RPS9 – Small ribosomal subunit protein uS4, Equus caballus

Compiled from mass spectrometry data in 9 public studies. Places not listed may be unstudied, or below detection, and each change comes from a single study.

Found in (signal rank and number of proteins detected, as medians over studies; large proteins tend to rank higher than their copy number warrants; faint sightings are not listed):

• articular cartilage [rank 190 of 3000 (1 study)]
• endometrium [rank 290 of 2000 (1 study)]
• right ventricle [rank 440 of 4600 (1 study)]
• deep digital flexor tendon [rank 550 of 3900 (1 study)]
• yolk sac fluid [rank 250 of 660 (1 study)]
• superficial digital flexor tendon [rank 730 of 4600 (1 study)]
• common digital extensor tendon [rank 740 of 3800 (1 study)]
• right atrium [rank 750 of 3900 (2 studies, 460 to 1000)]
• left ventricle [rank 720 of 3600 (2 studies, 440 to 1000)]
• dental pulp [rank 410 of 880 (1 study)]
• left atrium [rank 770 of 3100 (3 studies, 500 to 830)]
• myofibroblasts [rank 860 of 3200 (1 study)]

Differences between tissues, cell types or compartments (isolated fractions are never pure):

• deep digital flexor tendon vs common digital extensor tendon — Equus caballus — 1.5-fold higher (n=19)